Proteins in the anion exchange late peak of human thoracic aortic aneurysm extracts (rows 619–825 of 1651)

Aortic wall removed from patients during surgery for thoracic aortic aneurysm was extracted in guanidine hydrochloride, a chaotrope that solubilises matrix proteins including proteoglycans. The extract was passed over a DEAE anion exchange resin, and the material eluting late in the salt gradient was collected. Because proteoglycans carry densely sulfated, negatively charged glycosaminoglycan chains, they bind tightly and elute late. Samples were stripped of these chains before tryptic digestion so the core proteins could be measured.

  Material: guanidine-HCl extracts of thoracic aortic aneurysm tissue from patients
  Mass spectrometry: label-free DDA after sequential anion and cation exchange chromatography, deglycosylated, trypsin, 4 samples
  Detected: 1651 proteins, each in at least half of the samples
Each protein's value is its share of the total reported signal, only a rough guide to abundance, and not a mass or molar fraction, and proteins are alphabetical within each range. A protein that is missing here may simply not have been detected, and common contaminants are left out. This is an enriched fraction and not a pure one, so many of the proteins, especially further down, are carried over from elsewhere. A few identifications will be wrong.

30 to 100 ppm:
{"gene_name": "ACO2", "protein_id": "Q99798", "name": "Aconitate hydratase, mitochondrial", "annotated_in": "mitochondrion"}
{"gene_name": "ALAD", "protein_id": "P13716", "name": "Delta-aminolevulinic acid dehydratase", "annotated_in": "cytoplasm and cytosol"}
{"gene_name": "ALDH9A1", "protein_id": "P49189", "name": "4-trimethylaminobutyraldehyde dehydrogenase", "annotated_in": "cytoplasm and cytosol"}
{"gene_name": "APOC1", "protein_id": "P02654", "name": "Apolipoprotein C-I", "annotated_in": "secreted"}
{"gene_name": "ATP5F1C", "protein_id": "P36542", "name": "ATP synthase F(1) complex subunit gamma, mitochondrial", "annotated_in": "mitochondrion"}
{"gene_name": "BLVRA", "protein_id": "P53004", "name": "Biliverdin reductase A", "annotated_in": "cytoplasm and cytosol"}
{"gene_name": "CBR3", "protein_id": "O75828", "name": "Carbonyl reductase [NADPH] 3", "annotated_in": "cytoplasm"}
{"gene_name": "CCS", "protein_id": "O14618", "name": "Copper chaperone for superoxide dismutase", "annotated_in": "cytoplasm"}
{"gene_name": "CCT3", "protein_id": "P49368", "name": "T-complex protein 1 subunit gamma", "annotated_in": "cytoplasm"}
{"gene_name": "CNN2", "protein_id": "Q99439", "name": "Calponin-2", "annotated_in": ""}
{"gene_name": "CPNE1", "protein_id": "Q99829", "name": "Copine-1", "annotated_in": "nucleus and cytoplasm"}
{"gene_name": "HDLBP", "protein_id": "Q00341", "name": "Vigilin", "annotated_in": "cytoplasm and nucleus"}
{"gene_name": "HMGB2", "protein_id": "P26583", "name": "High mobility group protein B2", "annotated_in": "nucleus and chromosome"}
{"gene_name": "HSD17B10", "protein_id": "Q99714", "name": "3-hydroxyacyl-CoA dehydrogenase type-2", "annotated_in": "mitochondrion"}
{"gene_name": "IGFBP5", "protein_id": "P24593", "name": "Insulin-like growth factor-binding protein 5", "annotated_in": "secreted and cytoplasm"}
{"gene_name": "ITGB5", "protein_id": "P18084", "name": "Integrin beta-5", "annotated_in": "cell membrane"}
{"gene_name": "JCHAIN", "protein_id": "P01591", "name": "Immunoglobulin J chain", "annotated_in": "secreted"}
{"gene_name": "KLC1", "protein_id": "Q07866", "name": "Kinesin light chain 1", "annotated_in": "cell projection and growth cone"}
{"gene_name": "MGP", "protein_id": "P08493", "name": "Matrix Gla protein", "annotated_in": "secreted"}
{"gene_name": "NNMT", "protein_id": "P40261", "name": "Nicotinamide N-methyltransferase", "annotated_in": "cytoplasm"}
{"gene_name": "NPTN", "protein_id": "Q9Y639", "name": "Neuroplastin", "annotated_in": "cell membrane and postsynaptic density"}
{"gene_name": "NUTF2", "protein_id": "P61970", "name": "Nuclear transport factor 2", "annotated_in": "cytoplasm and cytosol"}
{"gene_name": "PHB2", "protein_id": "Q99623", "name": "Prohibitin-2", "annotated_in": "mitochondrion and cytoplasm"}
{"gene_name": "PIP4K2A", "protein_id": "P48426", "name": "Phosphatidylinositol 5-phosphate 4-kinase type-2 alpha", "annotated_in": "cell membrane and nucleus"}
{"gene_name": "PITPNB", "protein_id": "P48739", "name": "Phosphatidylinositol transfer protein beta isoform", "annotated_in": "Golgi and endoplasmic reticulum"}
{"gene_name": "POGLUT3", "protein_id": "Q7Z4H8", "name": "Protein O-glucosyltransferase 3", "annotated_in": "endoplasmic reticulum"}
{"gene_name": "PSMA1", "protein_id": "P25786", "name": "Proteasome subunit alpha type-1", "annotated_in": "cytoplasm and nucleus"}
{"gene_name": "PSMA6", "protein_id": "P60900", "name": "Proteasome subunit alpha type-6", "annotated_in": "cytoplasm and nucleus"}
{"gene_name": "QDPR", "protein_id": "P09417", "name": "Dihydropteridine reductase", "annotated_in": ""}
{"gene_name": "RAP1B/RAP1BL", "protein_id": "P61224", "name": "Ras-related protein Rap-1b", "annotated_in": "cell membrane and cytoplasm"}
{"gene_name": "RPL23", "protein_id": "P62829", "name": "Large ribosomal subunit protein uL14", "annotated_in": "cytoplasm"}
{"gene_name": "RPRD1B", "protein_id": "Q9NQG5", "name": "Regulation of nuclear pre-mRNA domain-containing protein 1B", "annotated_in": "nucleus"}
{"gene_name": "RRBP1", "protein_id": "Q9P2E9", "name": "Ribosome-binding protein 1", "annotated_in": "endoplasmic reticulum"}
{"gene_name": "SCRN1", "protein_id": "Q12765", "name": "Secernin-1", "annotated_in": "cytoplasm"}
{"gene_name": "SEPTIN9", "protein_id": "Q9UHD8", "name": "Septin-9", "annotated_in": "cytoplasm and cytoskeleton"}
{"gene_name": "SERPINA5", "protein_id": "P05154", "name": "Plasma serine protease inhibitor", "annotated_in": "secreted and extracellular space"}
{"gene_name": "SLMAP", "protein_id": "Q14BN4", "name": "Sarcolemmal membrane-associated protein", "annotated_in": "cell membrane and sarcolemma"}
{"gene_name": "SSR1", "protein_id": "P43307", "name": "Translocon-associated protein subunit alpha", "annotated_in": "endoplasmic reticulum"}
{"gene_name": "SUSD5", "protein_id": "O60279", "name": "Sushi domain-containing protein 5", "annotated_in": "membrane"}
{"gene_name": "SYNCRIP", "protein_id": "O60506", "name": "Heterogeneous nuclear ribonucleoprotein Q", "annotated_in": "cytoplasm and microsome"}
{"gene_name": "TFG", "protein_id": "Q92734", "name": "Protein TFG", "annotated_in": "endoplasmic reticulum"}
{"gene_name": "TMED7", "protein_id": "Q9Y3B3", "name": "Transmembrane emp24 domain-containing protein 7", "annotated_in": "endoplasmic reticulum and Golgi"}
{"gene_name": "USP14", "protein_id": "P54578", "name": "Ubiquitin carboxyl-terminal hydrolase 14", "annotated_in": "cytoplasm and cell membrane"}

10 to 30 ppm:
{"symbol": "ABCA13", "protein_id": "Q86UQ4", "protein": "ATP-binding cassette sub-family A member 13", "annotated_in": "cytoplasmic vesicle membrane"}
{"symbol": "ABI1", "protein_id": "Q8IZP0", "protein": "Abl interactor 1", "annotated_in": "cytoplasm and nucleus"}
{"symbol": "ACLY", "protein_id": "P53396", "protein": "ATP-citrate synthase", "annotated_in": "cytoplasm and cytosol"}
{"symbol": "ACO1", "protein_id": "P21399", "protein": "Cytoplasmic aconitate hydratase", "annotated_in": "cytoplasm and cytosol"}
{"symbol": "ACTR1A", "protein_id": "P61163", "protein": "Alpha-centractin", "annotated_in": "cytoplasm and cytoskeleton"}
{"symbol": "ADIPOQ", "protein_id": "Q15848", "protein": "Adiponectin", "annotated_in": "secreted"}
{"symbol": "AK2", "protein_id": "P54819", "protein": "Adenylate kinase 2, mitochondrial", "annotated_in": "mitochondrion"}
{"symbol": "AKAP12", "protein_id": "Q02952", "protein": "A-kinase anchor protein 12", "annotated_in": "cytoplasm and cell cortex"}
{"symbol": "AKR7A2", "protein_id": "O43488", "protein": "Aflatoxin B1 aldehyde reductase member 2", "annotated_in": "mitochondrion and Golgi"}
{"symbol": "ALCAM", "protein_id": "Q13740", "protein": "CD166 antigen", "annotated_in": "cell membrane and cell projection"}
{"symbol": "ALDH7A1", "protein_id": "P49419", "protein": "Alpha-aminoadipic semialdehyde dehydrogenase", "annotated_in": "cytoplasm and cytosol"}
{"symbol": "ANP32A", "protein_id": "P39687", "protein": "Acidic leucine-rich nuclear phosphoprotein 32 family member A", "annotated_in": "nucleus and cytoplasm"}
{"symbol": "AP1B1", "protein_id": "Q10567", "protein": "AP-1 complex subunit beta-1", "annotated_in": "Golgi and cytoplasmic vesicle"}
{"symbol": "AP2A2", "protein_id": "O94973", "protein": "AP-2 complex subunit alpha-2", "annotated_in": "cell membrane and membrane"}
{"symbol": "APMAP", "protein_id": "Q9HDC9", "protein": "Adipocyte plasma membrane-associated protein", "annotated_in": "membrane"}
{"symbol": "APOD", "protein_id": "P05090", "protein": "Apolipoprotein D", "annotated_in": "secreted"}
{"symbol": "AQP1", "protein_id": "P29972", "protein": "Aquaporin-1", "annotated_in": "cell membrane"}
{"symbol": "ARCN1", "protein_id": "P48444", "protein": "Coatomer subunit delta", "annotated_in": "cytoplasm and Golgi"}
{"symbol": "ARL6IP5", "protein_id": "O75915", "protein": "PRA1 family protein 3", "annotated_in": "endoplasmic reticulum and cell membrane"}
{"symbol": "ATIC", "protein_id": "P31939", "protein": "Bifunctional purine biosynthesis protein ATIC", "annotated_in": "cytoplasm and cytosol"}
{"symbol": "ATP5PB", "protein_id": "P24539", "protein": "ATP synthase peripheral stalk subunit b, mitochondrial", "annotated_in": "mitochondrion"}
{"symbol": "B3GLCT", "protein_id": "Q6Y288", "protein": "Beta-1,3-glucosyltransferase", "annotated_in": "endoplasmic reticulum"}
{"symbol": "BDH2", "protein_id": "Q9BUT1", "protein": "Dehydrogenase/reductase SDR family member 6", "annotated_in": "cytoplasm"}
{"symbol": "BLMH", "protein_id": "Q13867", "protein": "Bleomycin hydrolase", "annotated_in": "cytoplasm and cytoplasmic granule"}
{"symbol": "BZW1", "protein_id": "Q7L1Q6", "protein": "eIF5-mimic protein 2", "annotated_in": ""}
{"symbol": "C8B", "protein_id": "P07358", "protein": "Complement component C8 beta chain", "annotated_in": "secreted and target cell membrane"}
{"symbol": "CACNA2D1", "protein_id": "P54289", "protein": "Voltage-dependent calcium channel subunit alpha-2/delta-1", "annotated_in": "membrane and cell membrane"}
{"symbol": "CAPN1", "protein_id": "P07384", "protein": "Calpain-1 catalytic subunit", "annotated_in": "cytoplasm and cell membrane"}
{"symbol": "CAPZA1", "protein_id": "P52907", "protein": "F-actin-capping protein subunit alpha-1", "annotated_in": "cytoplasm and cytoskeleton"}
{"symbol": "CAVIN2", "protein_id": "O95810", "protein": "Caveolae-associated protein 2", "annotated_in": "cytoplasm and cytosol"}
{"symbol": "CD151", "protein_id": "P48509", "protein": "CD151 antigen", "annotated_in": "cell membrane"}
{"symbol": "CKB", "protein_id": "P12277", "protein": "Creatine kinase B-type", "annotated_in": "cytoplasm and cytosol"}
{"symbol": "CLEC11A", "protein_id": "Q9Y240", "protein": "C-type lectin domain family 11 member A", "annotated_in": "cytoplasm and secreted"}
{"symbol": "CLIP2", "protein_id": "Q9UDT6", "protein": "CAP-Gly domain-containing linker protein 2", "annotated_in": "cytoplasm and cytoskeleton"}
{"symbol": "CNDP2", "protein_id": "Q96KP4", "protein": "Cytosolic non-specific dipeptidase", "annotated_in": "cytoplasm"}
{"symbol": "COPA", "protein_id": "P53621", "protein": "Coatomer subunit alpha", "annotated_in": "cytoplasm and Golgi"}
{"symbol": "CPA3", "protein_id": "P15088", "protein": "Mast cell carboxypeptidase A", "annotated_in": "cytoplasmic vesicle and secretory vesicle"}
{"symbol": "CPB2", "protein_id": "Q96IY4", "protein": "Carboxypeptidase B2", "annotated_in": "secreted"}
{"symbol": "CPPED1", "protein_id": "Q9BRF8", "protein": "Serine/threonine-protein phosphatase CPPED1", "annotated_in": "cytoplasm"}
{"symbol": "CTHRC1", "protein_id": "Q96CG8", "protein": "Collagen triple helix repeat-containing protein 1", "annotated_in": "secreted and extracellular space"}
{"symbol": "CTSB", "protein_id": "P07858", "protein": "Cathepsin B", "annotated_in": "lysosome and melanosome"}
{"symbol": "CTSF", "protein_id": "Q9UBX1", "protein": "Cathepsin F", "annotated_in": "lysosome"}
{"symbol": "CXCL12", "protein_id": "P48061", "protein": "Stromal cell-derived factor 1", "annotated_in": "secreted"}
{"symbol": "DYNC1I2", "protein_id": "Q13409", "protein": "Cytoplasmic dynein 1 intermediate chain 2", "annotated_in": "cytoplasm and cytoskeleton"}
{"symbol": "EFHD1", "protein_id": "Q9BUP0", "protein": "EF-hand domain-containing protein D1", "annotated_in": "mitochondrion"}
{"symbol": "EIF1AX", "protein_id": "P47813", "protein": "Eukaryotic translation initiation factor 1A, X-chromosomal", "annotated_in": "cytoplasm"}
{"symbol": "EIF2S3/EIF2S3B", "protein_id": "P41091", "protein": "Eukaryotic translation initiation factor 2 subunit 3", "annotated_in": "cytoplasm and cytosol"}
{"symbol": "EIF4A2", "protein_id": "Q14240", "protein": "Eukaryotic initiation factor 4A-II", "annotated_in": ""}
{"symbol": "EIF6", "protein_id": "P56537", "protein": "Eukaryotic translation initiation factor 6", "annotated_in": "cytoplasm and nucleus"}
{"symbol": "EML2", "protein_id": "O95834", "protein": "Echinoderm microtubule-associated protein-like 2", "annotated_in": "cytoplasm and cytoskeleton"}
{"symbol": "ENAH", "protein_id": "Q8N8S7", "protein": "Protein enabled homolog", "annotated_in": "cytoplasm and cytoskeleton"}
{"symbol": "EPRS1", "protein_id": "P07814", "protein": "Bifunctional glutamate/proline--tRNA ligase", "annotated_in": "cytoplasm and cytosol"}
{"symbol": "ERC1", "protein_id": "Q8IUD2", "protein": "ELKS/Rab6-interacting/CAST family member 1", "annotated_in": "cytoplasm and cytoskeleton"}
{"symbol": "ERP44", "protein_id": "Q9BS26", "protein": "Endoplasmic reticulum resident protein 44", "annotated_in": "endoplasmic reticulum"}
{"symbol": "ESYT1", "protein_id": "Q9BSJ8", "protein": "Extended synaptotagmin-1", "annotated_in": "endoplasmic reticulum and cell membrane"}
{"symbol": "FUS", "protein_id": "P35637", "protein": "RNA-binding protein FUS", "annotated_in": "nucleus"}
{"symbol": "G3BP1", "protein_id": "Q13283", "protein": "Ras GTPase-activating protein-binding protein 1", "annotated_in": "cytoplasm and cytosol"}
{"symbol": "GAS6", "protein_id": "Q14393", "protein": "Growth arrest-specific protein 6", "annotated_in": "secreted"}
{"symbol": "GLO1", "protein_id": "Q04760", "protein": "Lactoylglutathione lyase", "annotated_in": ""}
{"symbol": "GLOD4", "protein_id": "Q9HC38", "protein": "Glyoxalase domain-containing protein 4", "annotated_in": "mitochondrion"}
{"symbol": "GNAS", "protein_id": "Q5JWF2", "protein": "Guanine nucleotide-binding protein G(s) subunit alpha isoforms XLas", "annotated_in": "cell membrane and apical cell membrane"}
{"symbol": "GNPDA1", "protein_id": "P46926", "protein": "Glucosamine-6-phosphate deaminase 1", "annotated_in": "cytoplasm"}
{"symbol": "GPC6", "protein_id": "Q9Y625", "protein": "Glypican-6", "annotated_in": "cell membrane and secreted"}
{"symbol": "GPR4", "protein_id": "P46093", "protein": "G-prodeshotein coupled receptor 4", "annotated_in": "cell membrane"}
{"symbol": "GSPT1", "protein_id": "P15170", "protein": "Eukaryotic peptide chain release factor GTP-binding subunit ERF3A", "annotated_in": ""}
{"symbol": "GSR", "protein_id": "P00390", "protein": "Glutathione reductase, mitochondrial", "annotated_in": "mitochondrion and cytoplasm"}
{"symbol": "GSTM1/GSTM4", "protein_id": "P09488", "protein": "Glutathione S-transferase Mu 1", "annotated_in": "cytoplasm"}
{"symbol": "H1-0", "protein_id": "P07305", "protein": "Histone H1.0", "annotated_in": "nucleus and chromosome"}
{"symbol": "HADH", "protein_id": "Q16836", "protein": "Hydroxyacyl-coenzyme A dehydrogenase, mitochondrial", "annotated_in": "mitochondrion"}
{"symbol": "HAGH", "protein_id": "Q16775", "protein": "Hydroxyacylglutathione hydrolase, mitochondrial", "annotated_in": "mitochondrion and cytoplasm"}
{"symbol": "HDGFL3", "protein_id": "Q9Y3E1", "protein": "Hepatoma-derived growth factor-related protein 3", "annotated_in": "nucleus"}
{"symbol": "HEXB", "protein_id": "P07686", "protein": "Beta-hexosaminidase subunit beta", "annotated_in": "lysosome and cytoplasmic vesicle"}
{"symbol": "HINT1", "protein_id": "P49773", "protein": "Adenosine 5'-monophosphoramidase HINT1", "annotated_in": "cytoplasm and nucleus"}
{"symbol": "HLA-DRA", "protein_id": "P01903", "protein": "HLA class II histocompatibility antigen, DR alpha chain", "annotated_in": "cell membrane and endoplasmic reticulum"}
{"symbol": "HNRNPA0", "protein_id": "Q13151", "protein": "Heterogeneous nuclear ribonucleoprotein A0", "annotated_in": "nucleus"}
{"symbol": "HNRNPA3", "protein_id": "P51991", "protein": "Heterogeneous nuclear ribonucleoprotein A3", "annotated_in": "nucleus"}
{"symbol": "HNRNPL", "protein_id": "P14866", "protein": "Heterogeneous nuclear ribonucleoprotein L", "annotated_in": "nucleus and nucleoplasm"}
{"symbol": "HRG", "protein_id": "P04196", "protein": "Histidine-rich glycoprotein", "annotated_in": "secreted"}
{"symbol": "HSD17B12", "protein_id": "Q53GQ0", "protein": "Very-long-chain 3-oxoacyl-CoA reductase", "annotated_in": "endoplasmic reticulum"}
{"symbol": "HSPA9", "protein_id": "P38646", "protein": "Stress-70 protein, mitochondrial", "annotated_in": "mitochondrion and nucleus"}
{"symbol": "IGHA2", "protein_id": "P01877", "protein": "Immunoglobulin heavy constant alpha 2", "annotated_in": "secreted and cell membrane"}
{"symbol": "IGHV3-30-5/IGHV3-30/IGHV3-23", "protein_id": "P0DP03", "protein": "Immunoglobulin heavy variable 3-30-5", "annotated_in": "secreted and cell membrane"}
{"symbol": "IGHV3-72", "protein_id": "A0A0B4J1Y9", "protein": "Immunoglobulin heavy variable 3-72", "annotated_in": "secreted and cell membrane"}
{"symbol": "IGKV3-11/IGKV3D-11", "protein_id": "P04433", "protein": "Immunoglobulin kappa variable 3-11", "annotated_in": "secreted and cell membrane"}
{"symbol": "IGLL5/IGLC1", "protein_id": "B9A064", "protein": "Immunoglobulin lambda-like polypeptide 5", "annotated_in": "secreted"}
{"symbol": "ILF3", "protein_id": "Q12906", "protein": "Interleukin enhancer-binding factor 3", "annotated_in": "nucleus and nucleolus"}
{"symbol": "IPO5", "protein_id": "O00410", "protein": "Importin-5", "annotated_in": "cytoplasm and nucleus"}
{"symbol": "ISLR", "protein_id": "O14498", "protein": "Immunoglobulin superfamily containing leucine-rich repeat protein", "annotated_in": "secreted"}
{"symbol": "KIT", "protein_id": "P10721", "protein": "Mast/stem cell growth factor receptor Kit", "annotated_in": "cell membrane and cytoplasm"}
{"symbol": "LAP3", "protein_id": "P28838", "protein": "Cytosol aminopeptidase", "annotated_in": "cytoplasm"}
{"symbol": "LCP1", "protein_id": "P13796", "protein": "Plastin-2", "annotated_in": "cytoplasm and cytoskeleton"}
{"symbol": "LEFTY2/LEFTY1", "protein_id": "O00292", "protein": "Left-right determination factor 2", "annotated_in": "secreted"}
{"symbol": "LMNB1", "protein_id": "P20700", "protein": "Lamin-B1", "annotated_in": "nucleus"}
{"symbol": "LRRC17", "protein_id": "Q8N6Y2", "protein": "Leucine-rich repeat-containing protein 17", "annotated_in": "secreted and extracellular space"}
{"symbol": "LTF", "protein_id": "P02788", "protein": "Lactotransferrin", "annotated_in": "secreted and cytoplasmic granule"}
{"symbol": "MIF", "protein_id": "P14174", "protein": "Macrophage migration inhibitory factor", "annotated_in": "secreted and cytoplasm"}
{"symbol": "MRC2", "protein_id": "Q9UBG0", "protein": "C-type mannose receptor 2", "annotated_in": "membrane"}
{"symbol": "MTAP", "protein_id": "Q13126", "protein": "S-methyl-5'-thioadenosine phosphorylase", "annotated_in": "cytoplasm and nucleus"}
{"symbol": "NAP1L1", "protein_id": "P55209", "protein": "Nucleosome assembly protein 1-like 1", "annotated_in": "nucleus and melanosome"}
{"symbol": "NARS1", "protein_id": "O43776", "protein": "Asparagine--tRNA ligase, cytoplasmic", "annotated_in": "cytoplasm"}
{"symbol": "NDRG2", "protein_id": "Q9UN36", "protein": "Protein NDRG2", "annotated_in": "cytoplasm and perinuclear region"}
{"symbol": "NGRN", "protein_id": "Q9NPE2", "protein": "Neugrin", "annotated_in": "nucleus and secreted"}
{"symbol": "PA2G4", "protein_id": "Q9UQ80", "protein": "Proliferation-associated protein 2G4", "annotated_in": "cytoplasm and nucleus"}
{"symbol": "PAFAH1B1", "protein_id": "P43034", "protein": "Platelet-activating factor acetylhydrolase IB subunit beta", "annotated_in": "cytoplasm and cytoskeleton"}
{"symbol": "PCBP1", "protein_id": "Q15365", "protein": "Poly(rC)-binding protein 1", "annotated_in": "nucleus and cytoplasm"}
{"symbol": "PGM2", "protein_id": "Q96G03", "protein": "Phosphopentomutase", "annotated_in": "cytoplasm and cytosol"}
{"symbol": "PGRMC2", "protein_id": "O15173", "protein": "Membrane-associated progesterone receptor component 2", "annotated_in": "membrane and nucleus"}
{"symbol": "PHPT1", "protein_id": "Q9NRX4", "protein": "14 kDa phosphohistidine phosphatase", "annotated_in": "cytoplasm"}
{"symbol": "PLCD1", "protein_id": "P51178", "protein": "1-phosphatidylinositol 4,5-bisphosphate phosphodiesterase delta-1", "annotated_in": ""}
{"symbol": "PNP", "protein_id": "P00491", "protein": "Purine nucleoside phosphorylase", "annotated_in": "cytoplasm"}
{"symbol": "PPID", "protein_id": "Q08752", "protein": "Peptidyl-prolyl cis-trans isomerase D", "annotated_in": "cytoplasm and nucleus"}
{"symbol": "PRKACA", "protein_id": "P17612", "protein": "cAMP-dependent protein kinase catalytic subunit alpha", "annotated_in": "cytoplasm and cell membrane"}
{"symbol": "PRPS1/PRPS2/PRPS1L1", "protein_id": "P60891", "protein": "Ribose-phosphate pyrophosphokinase 1", "annotated_in": ""}
{"symbol": "PSMA2", "protein_id": "P25787", "protein": "Proteasome subunit alpha type-2", "annotated_in": "cytoplasm and nucleus"}
{"symbol": "PSMB2", "protein_id": "P49721", "protein": "Proteasome subunit beta type-2", "annotated_in": "cytoplasm and nucleus"}
{"symbol": "PSMB4", "protein_id": "P28070", "protein": "Proteasome subunit beta type-4", "annotated_in": "cytoplasm and nucleus"}
{"symbol": "PSMD4", "protein_id": "P55036", "protein": "26S proteasome non-ATPase regulatory subunit 4", "annotated_in": ""}
{"symbol": "PTPA", "protein_id": "Q15257", "protein": "Serine/threonine-protein phosphatase 2A activator", "annotated_in": "cytoplasm and nucleus"}
{"symbol": "RAB14", "protein_id": "P61106", "protein": "Ras-related protein Rab-14", "annotated_in": "recycling endosome and early endosome membrane"}
{"symbol": "RAB21", "protein_id": "Q9UL25", "protein": "Ras-related protein Rab-21", "annotated_in": "endoplasmic reticulum and Golgi"}
{"symbol": "RAB7A", "protein_id": "P51149", "protein": "Ras-related protein Rab-7a", "annotated_in": "cytoplasmic vesicle and phagosome membrane"}
{"symbol": "RAP1GDS1", "protein_id": "P52306", "protein": "Rap1 GTPase-GDP dissociation stimulator 1", "annotated_in": "cytoplasm and cytosol"}
{"symbol": "RCN1", "protein_id": "Q15293", "protein": "Reticulocalbin-1", "annotated_in": "endoplasmic reticulum"}
{"symbol": "REEP5", "protein_id": "Q00765", "protein": "Receptor expression-enhancing protein 5", "annotated_in": "endoplasmic reticulum and sarcoplasmic reticulum membrane"}
{"symbol": "RNF40", "protein_id": "O75150", "protein": "E3 ubiquitin-protein ligase BRE1B", "annotated_in": "nucleus"}
{"symbol": "ROCK2", "protein_id": "O75116", "protein": "Rho-associated protein kinase 2", "annotated_in": "cytoplasm and cell membrane"}
{"symbol": "RPL10A", "protein_id": "P62906", "protein": "Large ribosomal subunit protein uL1", "annotated_in": "cytoplasm"}
{"symbol": "RPL34", "protein_id": "P49207", "protein": "Large ribosomal subunit protein eL34", "annotated_in": "cytoplasm and cytosol"}
{"symbol": "RPL38", "protein_id": "P63173", "protein": "Large ribosomal subunit protein eL38", "annotated_in": "cytoplasm"}
{"symbol": "RPL7A", "protein_id": "P62424", "protein": "Large ribosomal subunit protein eL8", "annotated_in": "cytoplasm"}
{"symbol": "RPS11", "protein_id": "P62280", "protein": "Small ribosomal subunit protein uS17", "annotated_in": "cytoplasm and nucleus"}
{"symbol": "RPS15A", "protein_id": "P62244", "protein": "Small ribosomal subunit protein uS8", "annotated_in": "cytoplasm and nucleus"}
{"symbol": "RPS25", "protein_id": "P62851", "protein": "Small ribosomal subunit protein eS25", "annotated_in": "cytoplasm"}
{"symbol": "RPS3A", "protein_id": "P61247", "protein": "Small ribosomal subunit protein eS1", "annotated_in": "cytoplasm and nucleus"}
{"symbol": "RPS5", "protein_id": "P46782", "protein": "Small ribosomal subunit protein uS7", "annotated_in": "cytoplasm and nucleus"}
{"symbol": "RPS7", "protein_id": "P62081", "protein": "Small ribosomal subunit protein eS7", "annotated_in": "cytoplasm and cytoskeleton"}
{"symbol": "RTN1", "protein_id": "Q16799", "protein": "Reticulon-1", "annotated_in": "endoplasmic reticulum and Golgi"}
{"symbol": "S100A6", "protein_id": "P06703", "protein": "Protein S100-A6", "annotated_in": "nucleus and cytoplasm"}
{"symbol": "SEPTIN10", "protein_id": "Q9P0V9", "protein": "Septin-10", "annotated_in": "cytoplasm and cytoskeleton"}
{"symbol": "SERPINF2", "protein_id": "P08697", "protein": "Alpha-2-antiplasmin", "annotated_in": "secreted"}
{"symbol": "SET/SETSIP", "protein_id": "Q01105", "protein": "Protein SET", "annotated_in": "cytoplasm and cytosol"}
{"symbol": "SF3A3", "protein_id": "Q12874", "protein": "Splicing factor 3A subunit 3", "annotated_in": "nucleus"}
{"symbol": "SFXN3", "protein_id": "Q9BWM7", "protein": "Sideroflexin-3", "annotated_in": "mitochondrion"}
{"symbol": "SGCD", "protein_id": "Q92629", "protein": "Delta-sarcoglycan", "annotated_in": "cell membrane and sarcolemma"}
{"symbol": "SH3GL1", "protein_id": "Q99961", "protein": "Endophilin-A2", "annotated_in": "cytoplasm and early endosome membrane"}
{"symbol": "SH3GLB2", "protein_id": "Q9NR46", "protein": "Endophilin-B2", "annotated_in": "cytoplasm"}
{"symbol": "SNX18", "protein_id": "Q96RF0", "protein": "Sorting nexin-18", "annotated_in": "endomembrane system and endosome membrane"}
{"symbol": "SNX6", "protein_id": "Q9UNH7", "protein": "Sorting nexin-6", "annotated_in": "early endosome and early endosome membrane"}
{"symbol": "SORBS3", "protein_id": "O60504", "protein": "Vinexin", "annotated_in": "cell junction and cytoplasm"}
{"symbol": "SQOR", "protein_id": "Q9Y6N5", "protein": "Sulfide:quinone oxidoreductase, mitochondrial", "annotated_in": "mitochondrion"}
{"symbol": "STOM", "protein_id": "P27105", "protein": "Stomatin", "annotated_in": "cell membrane and cytoplasm"}
{"symbol": "SUN2", "protein_id": "Q9UH99", "protein": "SUN domain-containing protein 2", "annotated_in": "nucleus and endosome membrane"}
{"symbol": "SYNE1", "protein_id": "Q8NF91", "protein": "Nesprin-1", "annotated_in": "nucleus and cytoplasm"}
{"symbol": "TIMP3", "protein_id": "P35625", "protein": "Metalloproteinase inhibitor 3", "annotated_in": "secreted and extracellular space"}
{"symbol": "TNS3", "protein_id": "Q68CZ2", "protein": "Tensin-3", "annotated_in": "cell junction and focal adhesion"}
{"symbol": "TPP1", "protein_id": "O14773", "protein": "Tripeptidyl-peptidase 1", "annotated_in": "lysosome and melanosome"}
{"symbol": "TRIM28", "protein_id": "Q13263", "protein": "Transcription intermediary factor 1-beta", "annotated_in": "nucleus"}
{"symbol": "TUFM", "protein_id": "P49411", "protein": "Elongation factor Tu, mitochondrial", "annotated_in": "mitochondrion"}
{"symbol": "TWF2", "protein_id": "Q6IBS0", "protein": "Twinfilin-2", "annotated_in": "cytoplasm and cytoskeleton"}
{"symbol": "TXNL1", "protein_id": "O43396", "protein": "Thioredoxin-like protein 1", "annotated_in": "cytoplasm and nucleus"}
{"symbol": "UNC45A", "protein_id": "Q9H3U1", "protein": "Protein unc-45 homolog A", "annotated_in": "cytoplasm and perinuclear region"}
{"symbol": "UQCRC2", "protein_id": "P22695", "protein": "Cytochrome b-c1 complex subunit 2, mitochondrial", "annotated_in": "mitochondrion"}
{"symbol": "VAT1L", "protein_id": "Q9HCJ6", "protein": "Synaptic vesicle membrane protein VAT-1 homolog-like", "annotated_in": ""}
{"symbol": "XPO1", "protein_id": "O14980", "protein": "Exportin-1", "annotated_in": "cytoplasm and nucleus"}